## PE 17:1_20:4

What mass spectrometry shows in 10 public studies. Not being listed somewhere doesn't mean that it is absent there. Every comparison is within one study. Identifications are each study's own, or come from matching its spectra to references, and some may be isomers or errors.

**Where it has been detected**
  liver (Mus musculus)	3 studies
  cerebellum (Mus musculus)	2 studies
  medulla (Mus musculus)	2 studies
  midbrain (Mus musculus)	2 studies
  pons (Mus musculus)	2 studies
  thalamus (Mus musculus)	2 studies
  skeletal muscle (Danio rerio)	1 study
  subcutaneous adipose tissue (Homo sapiens)	1 study
  visceral adipose tissue (Homo sapiens)	1 study
  U2OS cells (Homo sapiens)	1 study
  MIA PaCa-2 cells (Homo sapiens)	1 study
  blood (Homo sapiens)	1 study
  brown adipose tissue (Mus musculus)	1 study
  kidney (Mus musculus)	1 study
  basal ganglia (Mus musculus)	1 study
  cerebral cortex (Mus musculus)	1 study
  hippocampus (Mus musculus)	1 study
  hypothalamus (Mus musculus)	1 study
  olfactory bulb (Mus musculus)	1 study
  liver tumor (Mus musculus)	1 study

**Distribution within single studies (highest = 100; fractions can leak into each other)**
  Mus musculus: cerebellum 100, medulla 94, thalamus 83, pons 76, down to hippocampus 1

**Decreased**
  Fads2 knockout vs wild type, in liver of 8-10 week old male C57BL/6J mice: 1.8x (n=3)
  dimerizer (24 h) vs untreated, in human U2OS osteosarcoma cells expressing Dmr-PERK: 1.9x (n=3)

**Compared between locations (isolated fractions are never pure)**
  cerebellum vs cerebral cortex, in brain regions of 92-week-old wild-type C57BL/6N mice: 60x higher (n=16)